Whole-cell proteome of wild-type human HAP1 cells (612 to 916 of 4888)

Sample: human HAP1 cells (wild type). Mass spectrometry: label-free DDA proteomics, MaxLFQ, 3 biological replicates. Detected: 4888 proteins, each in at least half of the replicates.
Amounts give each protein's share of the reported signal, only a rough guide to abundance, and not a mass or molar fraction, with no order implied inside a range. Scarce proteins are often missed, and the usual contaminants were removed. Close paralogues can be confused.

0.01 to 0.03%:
gene	description
AASDHPPT	L-aminoadipate-semialdehyde dehydrogenase-phosphopantetheinyl transferase
ABCE1	ATP-binding cassette sub-family E member 1
ACO1	Cytoplasmic aconitate hydratase
ACO2	Aconitate hydratase, mitochondrial
ACTN1	Alpha-actinin-1
ACTR1A	Alpha-centractin
ACTR3	Actin-related protein 3
ADSL	Adenylosuccinate lyase
AIMP1	Aminoacyl tRNA synthase complex-interacting multifunctional protein 1
AIMP2	Aminoacyl tRNA synthase complex-interacting multifunctional protein 2
AKAP12	A-kinase anchor protein 12
ALDH18A1	Delta-1-pyrroline-5-carboxylate synthase
ALMS1	Centrosome-associated protein ALMS1
ANXA1	Annexin A1
AP2B1	AP-2 complex subunit beta
APEH	Acylamino-acid-releasing enzyme
APEX1	DNA repair nuclease/redox regulator APEX1
API5	Apoptosis inhibitor 5
ARCN1	Coatomer subunit delta
ARPC3	Actin-related protein 2/3 complex subunit 3
ARPC4	Actin-related protein 2/3 complex subunit 4
ARPP19	cAMP-regulated phosphoprotein 19
ATP5F1C	ATP synthase F(1) complex subunit gamma, mitochondrial
ATP5PO	ATP synthase peripheral stalk subunit OSCP, mitochondrial
ATXN10	Ataxin-10
ATXN2L	Ataxin-2-like protein
BCAT1	Branched-chain-amino-acid aminotransferase, cytosolic
BCCIP	BRCA2 and CDKN1A-interacting protein
BLVRA	Biliverdin reductase A
BOLA2	BolA-like protein 2
BSG	Basigin
BUB3	Mitotic checkpoint protein BUB3
BZW1	eIF5-mimic protein 2
BZW2	eIF5-mimic protein 1
CANX	Calnexin
CAPZA2	F-actin-capping protein subunit alpha-2
CARHSP1	Calcium-regulated heat-stable protein 1
CCS	Copper chaperone for superoxide dismutase
CDK1	Cyclin-dependent kinase 1
CDV3	Protein CDV3 homolog
CEP290	Centrosomal protein of 290 kDa
CHCHD2	Coiled-coil-helix-coiled-coil-helix domain-containing protein 2
CHMP4B	Charged multivesicular body protein 4b
CHORDC1	Cysteine and histidine-rich domain-containing protein 1
CIAPIN1	Anamorsin
CIRBP	Cold-inducible RNA-binding protein
CLNS1A	Methylosome subunit pICln
CLTB	Clathrin light chain B
CMBL	Carboxymethylenebutenolidase homolog
CNDP2	Cytosolic non-specific dipeptidase
CNN2	Calponin-2
COPA	Coatomer subunit alpha
COPB2	Coatomer subunit beta'
COPE	Coatomer subunit epsilon
COPG1	Coatomer subunit gamma-1
COPS2	COP9 signalosome complex subunit 2
COPS3	COP9 signalosome complex subunit 3
COPZ1	Coatomer subunit zeta-1
COX17	Cytochrome c oxidase copper chaperone
COX4I1	Cytochrome c oxidase subunit 4 isoform 1, mitochondrial
COX6B1	Cytochrome c oxidase subunit 6B1
CPNE3	Copine-3
CRABP1	Cellular retinoic acid-binding protein 1
CSDE1	Cold shock domain-containing protein E1
CSNK2A1	Casein kinase II subunit alpha
CSNK2B	Casein kinase II subunit beta
CTBP2	C-terminal-binding protein 2
CTH	Cystathionine gamma-lyase
CTTN	Src substrate cortactin
CUTA	Protein CutA
DCTN2	Dynactin subunit 2
DCTPP1	dCTP pyrophosphatase 1
DDX1	ATP-dependent RNA helicase DDX1
DDX18	ATP-dependent RNA helicase DDX18
DDX21	Nucleolar RNA helicase 2
DDX6	Probable ATP-dependent RNA helicase DDX6
DENR	Density-regulated protein
DICER1	Endoribonuclease Dicer
DKC1	H/ACA ribonucleoprotein complex subunit DKC1
DLD	Dihydrolipoyl dehydrogenase, mitochondrial
DLST	Dihydrolipoyllysine-residue succinyltransferase component of 2-oxoglutarate dehydrogenase complex, mitochondrial
DNAJA1	DnaJ homolog subfamily A member 1
DPP3	Dipeptidyl peptidase 3
DPY30	Protein dpy-30 homolog
DPYSL5	Dihydropyrimidinase-related protein 5
DTYMK	Thymidylate kinase
DYNC1H1	Cytoplasmic dynein 1 heavy chain 1
DYNC1I2	Cytoplasmic dynein 1 intermediate chain 2
DYNC1LI1	Cytoplasmic dynein 1 light intermediate chain 1
ECI1	Enoyl-CoA delta isomerase 1, mitochondrial
EDF1	Endothelial differentiation-related factor 1
EEF1E1	Eukaryotic translation elongation factor 1 epsilon-1
EIF2S2	Eukaryotic translation initiation factor 2 subunit 2
EIF3D	Eukaryotic translation initiation factor 3 subunit D
EIF4A2	Eukaryotic initiation factor 4A-II
EIF4G2	Eukaryotic translation initiation factor 4 gamma 2
EIF5	Eukaryotic translation initiation factor 5
EIF5B	Eukaryotic translation initiation factor 5B
ENO2	Gamma-enolase
ENSA	Alpha-endosulfine
EPRS1	Bifunctional glutamate/proline--tRNA ligase
ERP29	Endoplasmic reticulum resident protein 29
ETF1	Eukaryotic peptide chain release factor subunit 1
EXOSC7	Exosome complex component RRP42
FAM50A	Protein FAM50A
FARSA	Phenylalanine--tRNA ligase alpha subunit
FARSB	Phenylalanine--tRNA ligase beta subunit
FEN1	Flap endonuclease 1
FUBP3	Far upstream element-binding protein 3
FXR1	RNA-binding protein FXR1
GAR1	H/ACA ribonucleoprotein complex subunit 1
GFPT1	Glutamine--fructose-6-phosphate aminotransferase [isomerizing] 1
GGH	Gamma-glutamyl hydrolase
GLOD4	Glyoxalase domain-containing protein 4
GLRX3	Glutaredoxin-3
GLUD1	Glutamate dehydrogenase 1, mitochondrial
GMPS	GMP synthase [glutamine-hydrolyzing]
GNPDA1	Glucosamine-6-phosphate deaminase 1
GPS1	COP9 signalosome complex subunit 1
GRPEL1	GrpE protein homolog 1, mitochondrial
GSR	Glutathione reductase, mitochondrial
GTF2I	General transcription factor II-I
HADH	Hydroxyacyl-coenzyme A dehydrogenase, mitochondrial
HAT1	Histone acetyltransferase type B catalytic subunit
HDGFL2	Hepatoma-derived growth factor-related protein 2
HK2	Hexokinase-2
HSD17B10	3-hydroxyacyl-CoA dehydrogenase type-2
HTATSF1	17S U2 SnRNP complex component HTATSF1
HYPK	Huntingtin-interacting protein K
IARS1	Isoleucine--tRNA ligase, cytoplasmic
IARS2	Isoleucine--tRNA ligase, mitochondrial
IDH3A	Isocitrate dehydrogenase [NAD] subunit alpha, mitochondrial
IGF2BP1	Insulin-like growth factor 2 mRNA-binding protein 1
IGF2BP3	Insulin-like growth factor 2 mRNA-binding protein 3
JPT2	Jupiter microtubule associated homolog 2
KIAA1217	Sickle tail protein homolog
KPNA1	Importin subunit alpha-5
KPNA3	Importin subunit alpha-4
LAMP1	Lysosome-associated membrane glycoprotein 1
LARP1	La-related protein 1
LGALS1	Galectin-1
LIMA1	LIM domain and actin-binding protein 1
LRCH4	Leucine-rich repeat and calponin homology domain-containing protein 4
LRPPRC	Leucine-rich PPR motif-containing protein, mitochondrial
LSM6	U6 snRNA-associated Sm-like protein LSm6
LSM8	U6 snRNA-associated Sm-like protein LSm8
LTA4H	Leukotriene A-4 hydrolase
LYPLA1	Acyl-protein thioesterase 1
MAP1B	Microtubule-associated protein 1B
MAP1LC3B2	Microtubule-associated protein 1 light chain 3 beta 2
MAPK1	Mitogen-activated protein kinase 1
MAT2A	S-adenosylmethionine synthase isoform type-2
MCM4	DNA replication licensing factor MCM4
MCM7	DNA replication licensing factor MCM7
MESD	LRP chaperone MESD
MOB1A	MOB kinase activator 1A
MRPL12	Large ribosomal subunit protein bL12m
MSH6	DNA mismatch repair protein Msh6
MT1E	Metallothionein-1E
MYDGF	Myeloid-derived growth factor
NAA15	N-alpha-acetyltransferase 15, NatA auxiliary subunit
NAA50	N-alpha-acetyltransferase 50
NAMPT	Nicotinamide phosphoribosyltransferase
NAPA	Alpha-soluble NSF attachment protein
NAV3	Neuron navigator 3
NDUFAB1	Acyl carrier protein, mitochondrial
NDUFS4	NADH dehydrogenase [ubiquinone] iron-sulfur protein 4, mitochondrial
NES	Nestin
NMT1	Glycylpeptide N-tetradecanoyltransferase 1
NPC2	NPC intracellular cholesterol transporter 2
NUDT5	ADP-sugar pyrophosphatase
NUP155	Nuclear pore complex protein Nup155
NUP93	Nuclear pore complex protein Nup93
PABPC4	Polyadenylate-binding protein 4
PAFAH1B1	Platelet-activating factor acetylhydrolase IB subunit beta
PAFAH1B2	Platelet-activating factor acetylhydrolase IB subunit alpha2
PAIP1	Polyadenylate-binding protein-interacting protein 1
PAK2	Serine/threonine-protein kinase PAK 2
PARP1	Poly [ADP-ribose] polymerase 1
PBK	Lymphokine-activated killer T-cell-originated protein kinase
PDCD6IP	Programmed cell death 6-interacting protein
PDHA1	Pyruvate dehydrogenase E1 component subunit alpha, somatic form, mitochondrial
PDHB	Pyruvate dehydrogenase E1 component subunit beta, mitochondrial
PDIA6	Protein disulfide-isomerase A6
PDS5A	Sister chromatid cohesion protein PDS5 homolog A
PFAS	Phosphoribosylformylglycinamidine synthase
PFDN1	Prefoldin subunit 1
PFDN5	Prefoldin subunit 5
PFDN6	Prefoldin subunit 6
PFKL	ATP-dependent 6-phosphofructokinase, liver type
PIN1	Peptidyl-prolyl cis-trans isomerase NIMA-interacting 1
PITPNB	Phosphatidylinositol transfer protein beta isoform
PLIN3	Perilipin-3
PLS3	Plastin-3
PNP	Purine nucleoside phosphorylase
PPIF	Peptidyl-prolyl cis-trans isomerase F, mitochondrial
PPIH	Peptidyl-prolyl cis-trans isomerase H
PPM1G	Protein phosphatase 1G
PPP1R14B	Protein phosphatase 1 regulatory subunit 14B
PPP3CA	Protein phosphatase 3 catalytic subunit alpha
PPP5C	Serine/threonine-protein phosphatase 5
PRDX5	Peroxiredoxin-5, mitochondrial
PRPSAP2	Phosphoribosyl pyrophosphate synthase-associated protein 2
PSMA2	Proteasome subunit alpha type-2
PSMB3	Proteasome subunit beta type-3
PSMC2	26S proteasome regulatory subunit 7
PSMC3	26S proteasome regulatory subunit 6A
PSMC4	26S proteasome regulatory subunit 6B
PSMD10	26S proteasome non-ATPase regulatory subunit 10
PSMD11	26S proteasome non-ATPase regulatory subunit 11
PSMD3	26S proteasome non-ATPase regulatory subunit 3
PSMD4	26S proteasome non-ATPase regulatory subunit 4
PSMD7	26S proteasome non-ATPase regulatory subunit 7
PSME3	Proteasome activator complex subunit 3
PSPC1	Paraspeckle component 1
PSPH	Phosphoserine phosphatase
PTPA	Serine/threonine-protein phosphatase 2A activator
PYCR1	Pyrroline-5-carboxylate reductase 1, mitochondrial
PYGL	Glycogen phosphorylase, liver form
QKI	KH domain-containing RNA-binding protein QKI
RAB11FIP1	Rab11 family-interacting protein 1
RAB7A	Ras-related protein Rab-7a
RAC1	Ras-related C3 botulinum toxin substrate 1
RANBP2	E3 SUMO-protein ligase RanBP2
RANGAP1	Ran GTPase-activating protein 1
RARS1	Arginine--tRNA ligase, cytoplasmic
RBM14	RNA-binding protein 14
RBM3	RNA-binding protein 3
RBM39	RNA-binding protein 39
RBM4	RNA-binding protein 4
RBM8A	RNA-binding protein 8A
RBX1	E3 ubiquitin-protein ligase RBX1
RCC1	Regulator of chromosome condensation
RCN1	Reticulocalbin-1
RNF20	E3 ubiquitin-protein ligase BRE1A
RNH1	Ribonuclease inhibitor
RPA2	Replication protein A 32 kDa subunit
RPA3	Replication protein A 14 kDa subunit
RRM1	Ribonucleoside-diphosphate reductase large subunit
RTN4	Reticulon-4
RTRAF	RNA transcription, translation and transport factor protein
S100A11	Protein S100-A11
SAE1	SUMO-activating enzyme subunit 1
SCRN1	Secernin-1
SDHA	Succinate dehydrogenase [ubiquinone] flavoprotein subunit, mitochondrial
SEPTIN11	Septin-11
SEPTIN2	Septin-2
SEPTIN7	Septin-7
SEPTIN9	Septin-9
SF3B1	Splicing factor 3B subunit 1
SGTA	Small glutamine-rich tetratricopeptide repeat-containing protein alpha
SH3BGRL	Adapter SH3BGRL
SHMT2	Serine hydroxymethyltransferase, mitochondrial
SLC3A2	Amino acid transporter heavy chain SLC3A2
SLIRP	SRA stem-loop-interacting RNA-binding protein, mitochondrial
SMAP	Small acidic protein
SMARCC1	SWI/SNF complex subunit SMARCC1
SMU1	WD40 repeat-containing protein SMU1
SNCA	Alpha-synuclein
SNRPE	Small nuclear ribonucleoprotein E
SNX12	Sorting nexin-12
SRSF11	Serine/arginine-rich splicing factor 11
SRSF4	Serine/arginine-rich splicing factor 4
STOML2	Stomatin-like protein 2, mitochondrial
SUCLG1	Succinate--CoA ligase [ADP/GDP-forming] subunit alpha, mitochondrial
SWAP70	Switch-associated protein 70
TAF15	TATA-binding protein-associated factor 2N
TARDBP	TAR DNA-binding protein 43
TBCB	Tubulin-folding cofactor B
TBRG4	FAST kinase domain-containing protein 4
TCEA1	Transcription elongation factor A protein 1
THOP1	Thimet oligopeptidase
TLN1	Talin-1
TMPO	Lamina-associated polypeptide 2, isoform alpha
TNPO1	Transportin-1
TOP1	DNA topoisomerase 1
TPD52	Tumor protein D52
TRIP13	Pachytene checkpoint protein 2 homolog
TRIR	Telomerase RNA component interacting RNase
TUBAL3	Tubulin alpha chain-like 3
TUBB2A	Tubulin beta-2A chain
TXNDC12	Thioredoxin domain-containing protein 12
TXNDC17	Thioredoxin domain-containing protein 17
TXNL1	Thioredoxin-like protein 1
TXNRD1	Thioredoxin reductase 1, cytoplasmic
TYMS	Thymidylate synthase
U2AF1	Splicing factor U2AF 35 kDa subunit
UBA3	NEDD8-activating enzyme E1 catalytic subunit
UBA52	Ubiquitin-ribosomal protein eL40 fusion protein
UBE2K	Ubiquitin-conjugating enzyme E2 K
UBQLN1	Ubiquilin-1
UROD	Uroporphyrinogen decarboxylase
USP14	Ubiquitin carboxyl-terminal hydrolase 14
USP7	Ubiquitin carboxyl-terminal hydrolase 7
VAT1	Synaptic vesicle membrane protein VAT-1 homolog
VBP1	Prefoldin subunit 3
VPS35	Vacuolar protein sorting-associated protein 35
WARS1	Tryptophan--tRNA ligase, cytoplasmic
WDHD1	WD repeat and HMG-box DNA-binding protein 1
XPO5	Exportin-5
XPOT	Exportin-T
XRN2	5'-3' exoribonuclease 2
ZNF207	BUB3-interacting and GLEBS motif-containing protein ZNF207
ZRANB2	Zinc finger Ran-binding domain-containing protein 2
ZYX	Zyxin